# C1S (Complement C1s) in Canis lupus

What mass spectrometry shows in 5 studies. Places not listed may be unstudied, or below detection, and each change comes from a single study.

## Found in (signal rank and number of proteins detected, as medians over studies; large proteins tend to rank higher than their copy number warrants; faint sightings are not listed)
- cerebrospinal fluid [#57 of 1000 (1 study)]
- blood plasma [#75 of 220 (1 study)]
- mammary tumor [#930 of 2000 (1 study)]

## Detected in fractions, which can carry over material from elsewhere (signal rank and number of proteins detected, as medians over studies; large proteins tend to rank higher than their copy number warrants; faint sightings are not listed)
- cerebrospinal fluid, SEC fraction 4 [#20 of 1100 (1 study)]
- cerebrospinal fluid, SEC fraction 5 [#30 of 1200 (1 study)]
- blood serum, depleted of abundant proteins [#31 of 370 (1 study)]
- cerebrospinal fluid, depleted of abundant proteins [#54 of 1100 (1 study)]
- cerebrospinal fluid, extracellular vesicles [#92 of 1300 (1 study)]
- adipose-derived mesenchymal stem cells, culture medium [#140 of 770 (1 study)]

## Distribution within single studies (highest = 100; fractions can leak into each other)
- fractions of cerebrospinal fluid: SEC fraction 4 100, SEC fraction 5 65, depleted of abundant proteins 45, whole 35, down to extracellular vesicles 14

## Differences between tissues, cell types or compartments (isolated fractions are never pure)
- SEC fraction 3 (EV-enriched) vs intact CSF [pooled cerebrospinal fluid from dogs]: 1.8× lower (n=3)
- SEC fraction 3 vs SEC fraction 4 [pooled cerebrospinal fluid from dogs]: 10× lower (n=3)
- SEC fraction 3 vs SEC fraction 5 [pooled cerebrospinal fluid from dogs]: 5× lower (n=3)